Fjoh_0821 TonB-dependent receptor in Flavobacterium johnsoniae

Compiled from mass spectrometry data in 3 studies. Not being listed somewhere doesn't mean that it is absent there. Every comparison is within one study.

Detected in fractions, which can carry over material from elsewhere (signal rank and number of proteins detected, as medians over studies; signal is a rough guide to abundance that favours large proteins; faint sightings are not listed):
cultured cells, membranes | #290 of 1800 (1 study)
cultured cells, outer membrane | #520 of 1800 (1 study)

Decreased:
BamA depletion (aTC removed 6 h) vs BamA induced (with aTC), in membranes of Flavobacterium johnsoniae UW101 bamA depletion strain grown in CYE medium: 2.9× (n=3)